**Sarcospan (Sspn) in Rattus norvegicus [D4ABT9]**

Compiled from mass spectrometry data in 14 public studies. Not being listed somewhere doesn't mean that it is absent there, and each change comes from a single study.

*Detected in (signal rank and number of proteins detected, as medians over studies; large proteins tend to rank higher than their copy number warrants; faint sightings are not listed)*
  heart; no. 1200 of 5500 (4 studies, 570 to 2300)
  heart left ventricle; no. 1200 of 3300 (3 studies, 1000 to 1600)
  atrial cardiomyocytes; no. 1600 of 4400 (1 study)
  left ventricle; no. 1900 of 5400 (1 study)
  right ventricle; no. 1900 of 5300 (1 study)
  left atrium; no. 2100 of 5600 (1 study)
  right atrium; no. 2300 of 5700 (1 study)
  cardiomyocytes; no. 2500 of 4000 (1 study)
  bone marrow mesenchymal stromal cells; no. 3500 of 7300 (1 study)

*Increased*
  membrane-enriched fraction of rat L6 myoblast cell line differentiated into myotubes | 3 days of differentiation vs undifferentiated myoblasts | 1.6-fold (n=3)
  membrane-enriched fraction of rat L6 myoblast cell line differentiated into myotubes | 7-day myotubes vs undifferentiated myoblasts | 2.1-fold (n=3)

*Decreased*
  hearts of young Sprague-Dawley rats, males and females pooled | doxorubicin vs saline | 1.5-fold (n=6)
  neonatal rat ventricular myocytes in culture | Tbx18 transduction vs GFP transduction | 2-fold (n=5)